**5573326 (RNA helicase), Aedes aegypti**

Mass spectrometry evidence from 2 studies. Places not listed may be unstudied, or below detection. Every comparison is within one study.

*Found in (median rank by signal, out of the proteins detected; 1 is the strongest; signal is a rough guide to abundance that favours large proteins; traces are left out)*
- testis (Aedes aegypti with Wolbachia pipientis)	#220 of 2400 (1 study)
- Aag-2 cells	#580 of 1400 (1 study)
- Aag-2 cells (Aedes aegypti with Chikungunya virus)	#560 of 1300 (1 study)

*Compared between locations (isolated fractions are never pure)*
- Aedes aegypti | early embryo vs testis | quantified only in testis (n=3)